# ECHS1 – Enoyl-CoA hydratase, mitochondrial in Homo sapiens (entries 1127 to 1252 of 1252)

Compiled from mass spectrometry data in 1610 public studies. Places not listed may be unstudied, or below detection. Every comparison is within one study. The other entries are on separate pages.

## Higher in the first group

  human PaTu-8902 pancreatic cancer cells | 500 nM brequinar (7 days) vs DMSO | 1.3-fold (n=3)
  human PaTu-8902 pancreatic cancer cells | 5 uM brequinar (7 days) vs DMSO | 1.5-fold (n=3)
  human PaTu-8988T pancreatic cancer cells | 5 uM brequinar (24 h) vs DMSO | 1.4-fold (n=3)
  human RC-K8 lymphoma cell clones | ZNF217 knockout vs wild type | 1.3-fold (n=4)
  human ReNcell neural stem cells differentiated into neurons | day 8 vs day 0 of neuronal induction, 2D culture | 1.3-fold (n=2)
  human ReNcell neural stem cells differentiated into neurons | day 18 vs day 0 of neuronal induction, 2D culture | 1.6-fold (n=2)
  human ReNcell neural stem cells differentiated into neurons | day 3 vs day 0 of neuronal induction, 3D culture | 1.3-fold (n=2)
  human ReNcell neural stem cells differentiated into neurons | day 8 vs day 0 of neuronal induction, 3D culture | 1.4-fold (n=2)
  human ReNcell neural stem cells differentiated into neurons | day 18 vs day 0 of neuronal induction, 3D culture | 1.5-fold (n=2)
  human SH-SY5Y neuroblastoma cells | FT671 vs DMSO, undifferentiated | 1.6-fold (n=3)
  human SH-SY5Y neuroblastoma cells | differentiation for 10 days vs undifferentiated, wild type | 2.3-fold (n=3)
  vastus lateralis skeletal muscle of adult women | long-term endurance training vs untrained, in women | 1.3-fold (n=8)
  patient-derived SU-DIPGXIII diffuse midline glioma cells | FB23-2 (8 µM, 24 h) vs DMSO | 2.3-fold (n=3)
  human SW620 colorectal cancer cells | oxaliplatin vs untreated, both with OGT knockdown | 1.5-fold (n=3)
  human SW620 colorectal adenocarcinoma cells vs human SW480 colorectal adenocarcinoma cells | SW620 vs SW480 cells | 2.2-fold (n=3)
  post-mortem middle temporal lobe grey matter from human donors | early-onset Alzheimer's disease vs age-matched cognitively unimpaired younger controls | 2-fold (n=11)
  PMA-differentiated human THP-1 macrophages | MVA infection (12 h) vs mock-infected (12 h) | 1.4-fold (n=2)
  PMA-differentiated human THP-1 macrophages | MVA infection with cytosine arabinoside (12 h) vs mock-infected (12 h) | 1.4-fold (n=2)
  PMA-differentiated human THP-1 macrophages vs human THP-1 cells | PMA-differentiated M0 macrophages vs undifferentiated THP-1 monocytes | 1.7-fold (n=3)
  human TIG-3 diploid fibroblasts | c-Myc overexpression vs immortalized TS cells | 2.3-fold (n=4)
  human naive pluripotent stem cells differentiated in 2D culture toward trophectoderm | 2% DMSO vs N2B27 medium without DMSO | 1.7-fold
  chromatin fraction of human U2OS cells | H2O2 (60 min) vs untreated | 2.1-fold (n=4)
  decalcified lumbar vertebral cancellous bone from human cadavers | osteoblastic vs osteolytic prostate cancer bone metastasis | 1.3-fold (n=14)
  human WaGa Merkel cell carcinoma cells | TA shRNA knockdown vs no knockdown, both with doxycycline for 9 days | 1.6-fold (n=3)
  human WaGa Merkel cell carcinoma cells | TA shRNA knockdown vs wild type (10 days) | 1.5-fold (n=3)

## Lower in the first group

  human A1847 ovarian cancer cells | thalidomide-degrader-resistant vs parental | 1.6-fold (n=4)
  ascending colon biopsies from pediatric patients | ulcerative colitis affected area vs control | 1.6-fold (n=30)
  primary B cells isolated from human peripheral blood and cultured | EBV infection (2 days) vs uninfected | 1.7-fold (n=3)
  primary B cells isolated from human peripheral blood and cultured | EBV infection (4 days) vs uninfected | 2.2-fold (n=3)
  primary B cells isolated from human peripheral blood and cultured | EBV infection (7 days) vs uninfected | 2.2-fold (n=3)
  primary B cells isolated from human peripheral blood and cultured | EBV infection (14 days) vs uninfected | 2-fold (n=3)
  primary B cells isolated from human peripheral blood and cultured | EBV infection (28 days) vs uninfected | 1.9-fold (n=3)
  human BT-549 breast cancer cells vs human MCF-10A breast epithelial cells | BT-549 triple-negative breast cancer cells vs non-tumorigenic MCF-10A cells | 4.2-fold (n=9)
  human C3A hepatocellular carcinoma cells | 3D culture vs 2D culture | 1.7-fold (n=3)
  colorectal carcinoma tissue vs colorectal adenoma tissue | colorectal cancer vs adenoma | 1.7-fold (n=30)
  human CRL-1620 brain cancer cells | Plasmax vs DMEM culture medium | 1.5-fold (n=3)
  human HCT116 colorectal cancer cells | BRG1 knockout after 8 months vs early time point | 1.3-fold (n=2)
  hepatic progenitor cells (day 9 of differentiation) derived from human embryonic stem cells | HNF4A DNA-binding domain deletion vs wild type, at day 9 | 2-fold (n=4)
  immature hepatocytes (day 16 of differentiation) derived from human embryonic stem cells | HNF4A DNA-binding domain deletion vs wild type, at day 16 | 2.3-fold (n=4)
  human HT-29 colorectal adenocarcinoma cells | 50 µM mitragynine (24 h) vs DMSO vehicle | 1.5-fold (n=5)
  human induced pluripotent stem cells 201B7 vs human dermal fibroblasts HDF1388 in culture | iPSC 201B7 vs parental dermal fibroblasts | 1.7-fold (n=3)
  human induced pluripotent stem cells differentiated into keratinocytes in culture | passage 0 vs day 17 of differentiation | 1.8-fold (n=5)
  lysosomes isolated by Lyso-IP from human K562 CRISPRi cells (total lysosomal extract) | MYLIP knockdown vs non-targeting control | 1.4-fold (n=3)
  adjacent non-tumour kidney tissue from patients with chromophobe renal cell carcinoma | chromophobe renal cell carcinoma tumour vs adjacent healthy kidney tissue | 7.8-fold (n=10)
  formalin-fixed paraffin-embedded kidney explant tissue from humans | diabetic kidney disease vs non-diseased kidney | 1.9-fold (n=5)
  kidney organoids differentiated from human induced pluripotent stem cells | day 34 vs day 22 of differentiation | 1.8-fold (n=3)
  liver tissue from patients with hepatocellular carcinoma | hepatocellular carcinoma tumor vs adjacent non-tumor tissue | 3.8-fold (n=124)
  liver tissue of hepatocellular carcinoma patients | hepatocellular carcinoma tumor vs matched adjacent non-tumor tissue | 3-fold (n=8)
  formalin-fixed paraffin-embedded liver tissue from patients with hepatocellular carcinoma | lymphocyte-rich hepatocellular carcinoma vs adjacent normal tissue | 2.8-fold (n=13)
  immune cell-depleted cell pellets (tumor, hepatocyte and stromal cells) from liver tissue of patients with hepatocellular carcinoma | hepatocellular carcinoma tumor vs adjacent non-tumorous liver | 1.9-fold (n=29)
  RIPA-soluble protein fraction of human liver tissue | severe alcohol-related hepatitis vs healthy liver | 3-fold (n=11)
  RIPA-soluble protein fraction of human liver tissue | alcohol-related cirrhosis vs healthy liver | 2-fold (n=11)
  RIPA-insoluble protein fraction of human liver tissue | severe alcohol-related hepatitis vs healthy liver | 2.3-fold (n=11)
  human MDA-MB-231 triple-negative breast cancer cells | TR-57 (150 nM, 48 h) vs DMSO vehicle | 3.9-fold (n=11)
  human MDA-MB-231 breast cancer cells vs human MCF-10A breast epithelial cells | MDA-MB-231 triple-negative breast cancer cells vs non-tumorigenic MCF-10A cells | 2.4-fold (n=9)
  WHO grade I meningioma tumour tissue from patients | formalin-fixed paraffin-embedded vs fresh frozen preservation | 1.9-fold (n=8)
  formalin-fixed paraffin-embedded pancreas tissue from people | pancreatic ductal adenocarcinoma vs normal | 1.5-fold (n=9)
  laser-microdissected cells from formalin-fixed prostate tissue of a patient with signet ring cell carcinoma | signet ring carcinoma cells vs non-cancerous epithelial cells | 4.5-fold (n=3)
  human RD embryonal rhabdomyosarcoma cells | STAU1 knockdown vs control | 1.6-fold (n=3)
  human SKOV3-IP1 ovarian cancer cells | 500 nM decitabine vs untreated | 1.6-fold (n=3)
  sonicate fluid from arthroplasty components removed at revision surgery from people | periprosthetic joint infection vs non-infectious arthroplasty failure | 2.2-fold (n=24)
  culture supernatant of human THP-1 cells | TNF plus cycloheximide (24 h) vs before treatment | 2-fold (n=4)
  human TIG-3 diploid fibroblasts | hTERT and SV40 large/small T immortalization vs parental cells | 2.8-fold (n=4)
  human U-2 OS osteosarcoma cells | CPSF6 knockdown vs non-silencing control, both at 32 °C | 1.5-fold (n=4)
  visceral abdominal adipose tissue of adults | severe obesity vs non-obese controls | 1.8-fold (n=16)

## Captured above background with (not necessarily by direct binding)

  streptavidin pull-downs of biotinylated proteins from CD9-knockout human A549 lung epithelial cells | CD9-TurboID vs cytosolic TurboID, 30 min biotin | 2.8-fold (n=3)
  streptavidin pull-downs of biotinylated proteins from CD9-knockout human A549 lung epithelial cells | CD9-TurboID vs cytosolic TurboID, 240 min biotin | 11-fold (n=3)
  streptavidin pull-downs from sucrose-gradient fractions of human cells expressing MyrPalm-BirA* vs streptavidin pull-downs from sucrose-gradient fractions of human cells expressing BirA* | MyrPalm-BirA* with biotin vs non-targeted BirA* | quantified only in MyrPalm plus biotin (n=2)
  streptavidin pull-downs from human cultured cells expressing BirA*-Flag fusions | PHB2-BirA*-Flag pull-down vs BirA*-Flag alone | 4.1-fold (n=3)
  immunoprecipitates from human EFE184 endometrial cancer cells | anti-p110alpha pull-down vs IgG control | quantified only in p110alpha IP (n=3)
  lysosome immunoprecipitates (LysoIP, HA-tagged) from patient-derived glioblastoma stem-like cells vs FLAG-tag control immunoprecipitates from patient-derived glioblastoma stem-like cells | HA lysosome IP vs FLAG control IP, both DMSO-treated | 2.6-fold (n=4)
  anti-FLAG pull-downs from human HEK293 cells | COX4-FLAG pull-down vs untagged control | quantified only in COX4-FLAG WT (n=3)
  streptavidin pull-downs of biotin-labelled proteins from human HEK293 cells expressing mitochondrial matrix-targeted APEX2 | MTS-APEX2 labelling pull-down vs negative control | 190-fold (n=3)
  streptavidin pull-downs of APEX-ABCC4 proximity labeling in ABCC4-knockout HEK293 cells | APEX-ABCC4 vs knockout cells without APEX construct, DMSO-treated | quantified only in ABCC4 DMSO (n=2)
  streptavidin pull-downs of miniTurbo proximity labelling in human Flp-In T-REx 293 cells | LYN-miniTurbo pull-down vs GFP-miniTurbo, both DMSO | 3.3-fold (n=3)
  anti-HA immunoprecipitates from human HEK293 Flp-In T-REx FAM136A knockout cells grown on glucose | HA-CCDC127 pull-down vs mock, both in FAM136A knockout cells | quantified only in HA-CCDC127 (n=4)
  anti-HA pull-downs from human HEK293 cells | CPOX-HA pull-down vs mock | 3-fold (n=4)
  antibody-guided proximity-labeling pull-downs from human HEK293T cells | anti-SSBP1 antibody vs control IgG | 7.3-fold (n=3)
  click chemistry streptavidin pull-downs (hydroxylamine eluted) from human HEK293T cells | alk-16 labelling vs DMSO, both hydroxylamine eluted | 2.2-fold (n=3)
  anti-HA pull-downs from human HEK293T AIFM1 knockout cells | AIFM1-HA pull-down vs mock | 2.7-fold (n=4)
  Strep-Tactin pull-downs from human HEK293T cells | AKAP2 pull-down vs empty vector pull-down | quantified only in AKAP2 bait (n=3)
  streptavidin pull-downs from methanol-fixed human HEK293T cells expressing profilin 1 variants, labelled in trans with antibody-APEX2 | SunTag-tagged PFN1 M114T vs untagged PFN1 M114T | 2.2-fold (n=3)
  human HEK293T cells expressing EMC3-mScarlet epitope-tag constructs | ER-tag anti-HA IP vs control-tag IP | quantified only in ER IP (n=3)
  anti-galectin-9 immunoprecipitates from human monocyte-derived dendritic cells vs anti-IgG isotype control immunoprecipitates from human monocyte-derived dendritic cells | galectin-9 IP vs isotype IgG IP | 2.6-fold (n=3)
  streptavidin pull-downs from human U87MG glioma cells | surface-biotinylated capture vs control capture, normoxia | 8.6-fold (n=3)
  streptavidin pull-downs from human U87MG glioma cells | surface-biotinylated capture vs control capture, hypoxia | quantified only in Surface hypoxia (n=3)

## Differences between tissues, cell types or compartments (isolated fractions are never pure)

  Homo sapiens | embryonal carcinoma cells vs foreskin fibroblasts | 2.1-fold lower (n=3)
  Homo sapiens | primary adipocytes vs stromal vascular fraction | 3.6-fold higher (n=7)
  guanidine-HCl extracts of thoracic aortic aneurysm tissue from patients | anion exchange late peak vs protein extract | 3.5-fold lower (n=3)
  guanidine-HCl extracts of thoracic aortic aneurysm tissue from patients | anion exchange early peak vs protein extract | 3.6-fold lower (n=3)
  guanidine-HCl extracts of thoracic aortic aneurysm tissue from patients | heparin cation exchange peak vs protein extract | 2.7-fold lower (n=4)
  extracellular vesicles isolated by density gradient from postmortem brain tissue of individuals with Alzheimer's disease | density fraction 4 (endo-lysosomal-enriched EVs) vs fraction 1 (plasma membrane-enriched EVs) | 1.9-fold lower (n=8)
  extracellular vesicles isolated by density gradient from postmortem brain tissue of individuals with Alzheimer's disease | density fraction 7 (mitochondria-enriched EVs) vs fraction 4 (endo-lysosomal-enriched EVs) | 2.2-fold higher (n=8)
  archival FFPE triple-negative breast cancer tissue, laser-microdissected cellular neighborhoods | immune-enriched vs tumor-enriched cellular neighborhood | 2-fold lower (n=4)
  Homo sapiens CD4+ T cells | membrane/organelle fraction vs cytosol, resting cells | 6.5-fold higher (n=3)
  Homo sapiens cultured cells | nucleus vs cytoplasm in mock-infected cells | 3.2-fold lower (n=4)
  Homo sapiens | embryonic stem cells vs foreskin fibroblasts | 1.9-fold lower (n=3)
  laser-capture microdissected formalin-fixed lung tissue from humans | epithelium overlying fibroblastic foci vs IPF alveoli | 1.6-fold higher (n=11)
  Homo sapiens | foreskin fibroblasts vs H9 embryonic stem cells | 1.9-fold lower (n=3)
  Homo sapiens | foreskin fibroblasts vs HS980 embryonic stem cells | 1.5-fold lower (n=3)
  Homo sapiens foreskin fibroblasts | nuclear vs cytoplasmic fraction, mock-infected | 4.9-fold lower (n=3)
  Homo sapiens | tumor cell regions vs cancer-associated fibroblast regions | 3.3-fold higher (n=3)
  Homo sapiens | HCT116 vs HCT15 cells, both with BSA vehicle | 2.2-fold lower (n=6)
  Homo sapiens HEK293F cells | nuclear fraction vs cytoplasmic fraction | 11-fold lower (n=4)
  human HEK293T cells expressing cleavable epitope-tagged REEP5 | microsomes vs cell lysate | 2.8-fold lower (n=3)
  human HEK293T cells expressing cleavable epitope-tagged SEC61b | microsomes vs cell lysate | 4.6-fold lower (n=3)
  Homo sapiens | hepatic stellate cells vs hepatocytes | 30-fold lower (n=3)
  Homo sapiens | HLE cells vs PH5CH hepatocytes | 1.6-fold lower (n=3)
  Homo sapiens | HT-29 cells vs iPSCs | 3.1-fold higher (n=3)
  Homo sapiens | Huh-7 Lunet hepatoma cells vs HEK293 cells | 1.7-fold higher (n=4)
  extracellular vesicles from conditioned medium of human Jurkat cells | 30,000 g pellet vs 10,000 g pellet | 3-fold lower (n=3)
  extracellular vesicles from conditioned medium of human Jurkat cells | 100,000 g pellet vs 10,000 g pellet | 4.2-fold lower (n=3)
  Homo sapiens | KURAMOCHI vs OVSAHO cells | 1.7-fold lower (n=6)
  Homo sapiens | liver sinusoidal endothelial cells vs hepatocytes | 90-fold lower (n=3)
  Homo sapiens | MCF-7 vs HEK293 cells | 2.3-fold higher (n=3)
  extracellular vesicles from human MDA-MB-231 breast cancer cells | MoVes vs small EVs | 83-fold higher (n=3)
  human neural stem cells | nucleus vs whole cell input | 4.5-fold lower (n=4)
  human neural stem cells | nucleus vs cytosol | 5.1-fold lower (n=4)
  Homo sapiens | stroma vs tumor epithelium | 2.1-fold lower (n=15)
  Homo sapiens | PC3 vs 22RV1 cells, both vehicle controls in full medium | 1.9-fold lower (n=2)
  Homo sapiens | RKO cells vs iPSCs | 2.3-fold higher (n=3)
  Homo sapiens | SCC-25 cells vs HSC-6 cells | 1.6-fold lower (n=3)
  Homo sapiens skeletal muscle fibers | fast-twitch vs slow-twitch fibers, before training | 1.9-fold lower (n=5)
  human SW620 colorectal cancer cells | small membrane-bound remnants vs cell lysate | 3.3-fold lower (n=3)
  Homo sapiens trophectoderm stem cells | extracellular vesicles vs whole cell lysate | 3.5-fold lower (n=6)
  laser-microdissected formalin-fixed post-mortem human brain tissue | white matter vs cortex in control brain | 1.7-fold lower (n=3)